Tumor necrosis factor receptor superfamily member 13C (TNFRSF13C), Homo sapiens

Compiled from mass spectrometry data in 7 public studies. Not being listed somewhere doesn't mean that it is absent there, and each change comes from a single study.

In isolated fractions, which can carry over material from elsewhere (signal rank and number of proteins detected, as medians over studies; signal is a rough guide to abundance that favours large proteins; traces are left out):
BJAB cells, cell surface	no. 49 of 940 (1 study)
B cells, cell surface	no. 61 of 380 (1 study)
B cells, cell surface (Homo sapiens with Human gammaherpesvirus 4)	no. 96 of 410 (1 study)
SEM cells, cell surface	no. 350 of 2400 (1 study)
TOM-1 cells, cell surface	no. 400 of 2300 (1 study)
KOPN-8 cells, cell surface	no. 420 of 2100 (1 study)
BV-173 cells, cell surface	no. 630 of 2500 (1 study)
EBV B lymphoblastoid cells, cell surface	no. 780 of 2700 (1 study)

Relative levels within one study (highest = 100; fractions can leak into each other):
SEM cells cell surface 100, TOM-1 cells cell surface 94, KOPN-8 cells cell surface 65, BV-173 cells cell surface 44, down to BEL-1 cells cell surface 10
COG-LL-356h cells 100, MHH-CALL-4 cells 84, MN-60 cells 73, KOPN-8 cells 60, down to MOLT-4 cells 3

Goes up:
human OCI-Ly18 diffuse large B cell lymphoma cells; DOT1L inhibitor plus EZH2 inhibitor vs DMSO: quantified only in Combination (n=4)
human OCI-Ly8 diffuse large B cell lymphoma cells; DOT1L inhibitor vs DMSO: 2.1-fold (n=4)

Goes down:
primary B cells isolated from human peripheral blood and cultured; EBV infection (2 days) vs uninfected: 1.4-fold (n=3)
primary B cells isolated from human peripheral blood and cultured; EBV infection (4 days) vs uninfected: 4.4-fold (n=3)
primary B cells isolated from human peripheral blood and cultured; EBV infection (7 days) vs uninfected: 6-fold (n=3)
primary B cells isolated from human peripheral blood and cultured; EBV infection (14 days) vs uninfected: 5.4-fold (n=3)
primary B cells isolated from human peripheral blood and cultured; EBV infection (28 days) vs uninfected: 9.5-fold (n=3)
human KASUMI-10 acute lymphoblastic leukemia cells; triciribine (24 h) vs DMSO (24 h): 1.4-fold (n=4)

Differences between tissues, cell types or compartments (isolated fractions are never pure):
Homo sapiens CD4+ T cells; membrane/organelle fraction vs cytosol, resting cells: 3.7-fold higher (n=3)